# Transmembrane protein 62 (Tmem62) in Mus musculus [Q8BXJ9]

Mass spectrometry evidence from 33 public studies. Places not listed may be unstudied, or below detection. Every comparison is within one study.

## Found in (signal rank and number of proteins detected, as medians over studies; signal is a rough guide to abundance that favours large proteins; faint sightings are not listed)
blastocyst — no. 2000 of 4200 (1 study)
stomach — no. 3400 of 7100 (1 study)
brain endothelial cells — no. 3500 of 7200 (1 study)
brain — no. 3700 of 7400 (3 studies, 2800 to 6500)
hepatocytes — no. 3700 of 7100 (2 studies, 3500 to 3900)
large intestine — no. 3800 of 7300 (1 study)
cerebellum — no. 3800 of 6300 (2 studies, 3800 to 3900)
liver — no. 4500 of 7900 (8 studies, middle half 3400 to 5400)
MIN6 cells — no. 4900 of 8300 (1 study)
gonadal adipose tissue — no. 4300 of 6400 (1 study)
dorsal root ganglion — no. 4800 of 7600 (2 studies, 3500 to 6100)
colon epithelial cells — no. 4800 of 7700 (1 study)
retina — no. 4800 of 7300 (1 study)
embryonic fibroblasts — no. 5500 of 8800 (3 studies, 4800 to 6300)
pancreas — no. 5200 of 7900 (1 study)
striatum — no. 5800 of 8800 (1 study)

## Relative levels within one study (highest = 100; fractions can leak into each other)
heart 100, skeletal muscle 48, kidney 26, brain 21, down to large intestine 11

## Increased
activated vs naive [primary B cells from mouse lymph nodes]: quantified only in Activated control (n=3)
anti-CD40 (40 h) vs naive [B cells purified from lymph nodes of adult C57BL/6 mice]: quantified only in CD40 (n=3)
anti-IgM (40 h) vs naive [B cells purified from lymph nodes of adult C57BL/6 mice]: quantified only in IgM (n=3)
anti-IgM + anti-CD40 (40 h) vs naive [B cells purified from lymph nodes of adult C57BL/6 mice]: quantified only in IgM + CD40 (n=3)
anti-IgM + anti-CD40 + IL-4 (40 h) vs naive [B cells purified from lymph nodes of adult C57BL/6 mice]: quantified only in IgM + CD40 + IL-4 (n=3)
anti-IgM + IL-4 (40 h) vs naive [B cells purified from lymph nodes of adult C57BL/6 mice]: quantified only in IgM + IL-4 (n=3)
Compound 27 Elovl1 inhibitor (7 days) vs vehicle [membrane fraction of bone marrow cells from INR leukemic mice co-cultured with bone marrow endothelial cells]: 1.6x (n=3)
wild-type C. rodentium-attached cells (6 dpi) vs uninfected [EpCAM+ colonic epithelial cells sorted from distal colon of C57BL/6 mice]: 1.3x (n=3)
CRM12 C. rodentium-attached cells (6 dpi) vs uninfected [EpCAM+ colonic epithelial cells sorted from distal colon of C57BL/6 mice]: 1.3x (n=3)
DEN-induced tumor vs saline-treated liver [mitochondria isolated from liver of adult C3H/HeJ mice]: 3x (n=8)
hepatocyte-specific Atg7 knockout vs control [cytoplasmic fraction of livers from 3-month-old C57BL/6 mice]: 9.5x
hepatocyte Atg7 knockout with p62 S351A vs control [cytoplasmic fraction of livers from 3-month-old C57BL/6 mice]: 5.1x
hepatocyte Atg7 knockout with p62 T352A vs control [cytoplasmic fraction of livers from 3-month-old C57BL/6 mice]: 2.9x
hypoxia vs normoxia, wild type [murine T cells]: 2.6x (n=4)

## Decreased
MYCi361 vs untreated, both activated [primary B cells from mouse lymph nodes]: 2.1x (n=3)
p62 T352A knock-in vs p62 wild type, both with hepatocyte Atg7 knockout [cytoplasmic fraction of livers from 3-month-old C57BL/6 mice]: 3.3x

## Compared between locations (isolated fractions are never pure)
cerebellum vs frontal cortex [Mus musculus]: 2.2x higher (n=8)